== Streptomyces coelicolor SCO5178, Probable adenylyltransferase/sulfurtransferase MoeZ ==

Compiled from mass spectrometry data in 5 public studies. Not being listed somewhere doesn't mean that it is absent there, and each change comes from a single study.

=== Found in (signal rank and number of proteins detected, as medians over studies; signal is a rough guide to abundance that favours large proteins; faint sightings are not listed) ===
- cultured cells  rank 160 of 1900 (4 studies, 25 to 580)

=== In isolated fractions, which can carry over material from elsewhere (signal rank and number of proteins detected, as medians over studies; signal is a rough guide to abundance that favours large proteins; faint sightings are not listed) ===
- cultured cells, 70S ribosome fraction  rank 83 of 390 (1 study)

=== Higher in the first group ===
- Streptomyces coelicolor colonies grown on SFM agar | strain 2H1A vs wild type | 1.7-fold (n=3)
- Streptomyces coelicolor colonies grown on SFM agar | strain 2H1I vs wild type | 3.3-fold (n=3)
- Streptomyces coelicolor colonies grown on SFM agar | strain 8H1B vs wild type | 1.9-fold (n=3)
- Streptomyces coelicolor colonies grown on SFM agar | strain 9H1A vs wild type | 3.5-fold (n=3)
- Streptomyces coelicolor colonies grown on SFM agar | strain 9H1B vs wild type | 1.8-fold (n=3)